**ZMO1272, Succinylglutamic semialdehyde dehydrogenase in Zymomonas mobilis**

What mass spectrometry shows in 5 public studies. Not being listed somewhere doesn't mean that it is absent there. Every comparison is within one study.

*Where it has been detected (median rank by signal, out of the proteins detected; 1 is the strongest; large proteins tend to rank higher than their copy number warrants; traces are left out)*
cultured cells | rank 370 of 1500 (5 studies, 240 to 1000)

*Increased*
cellobiose-adapted growth vs glucose growth — cell pellets of Zymomonas mobilis ZM4 expressing Caulobacter crescentus glycosyl hydrolase GH3 — 3.5-fold (n=3)
cellobiose-adapted growth vs glucose growth — extracellular fraction (culture supernatant) of Zymomonas mobilis ZM4 expressing Caulobacter crescentus glycosyl hydrolase GH3 — 1.9-fold (n=3)
minimal vs rich medium, anaerobic, growth phase — Zymomonas mobilis ZM4 cells grown in minimal medium with glucose vs Zymomonas mobilis ZM4 cells grown in rich medium with glucose — 2.1-fold (n=3)
minimal vs rich medium, anaerobic, stationary phase — Zymomonas mobilis ZM4 cells grown in minimal medium with glucose vs Zymomonas mobilis ZM4 cells grown in rich medium with glucose — 2.5-fold (n=3)
0.3 M ethanol vs untreated minimal medium — Zymomonas mobilis ZM4 cultures grown anaerobically — 1.8-fold (n=3)
0.6 M ethanol vs untreated minimal medium — Zymomonas mobilis ZM4 cultures grown anaerobically — 1.6-fold (n=3)

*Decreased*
aerobic vs anaerobic growth, rich medium, growth phase — Zymomonas mobilis ZM4 cells grown in rich medium with glucose — 1.6-fold (n=3)
aerobic vs anaerobic growth, rich medium, stationary phase — Zymomonas mobilis ZM4 cells grown in rich medium with glucose — 2-fold (n=3)
50% hydrolysate vs minimal medium — Zymomonas mobilis ZM4 cultures grown anaerobically — 3.7-fold (n=3)
100% hydrolysate vs minimal medium — Zymomonas mobilis ZM4 cultures grown anaerobically — 5-fold (n=3)